Title: Macaca fascicularis ubiquitinyl hydrolase 1 (USP24) [A0A2K5VD36]

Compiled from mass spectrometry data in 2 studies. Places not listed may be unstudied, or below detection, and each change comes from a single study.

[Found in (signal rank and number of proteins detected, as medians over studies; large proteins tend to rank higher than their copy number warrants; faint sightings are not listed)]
liver; rank 1300 of 4300 (1 study)
spinal cord; rank 2500 of 5200 (1 study)
cerebral cortex; rank 2900 of 5300 (1 study)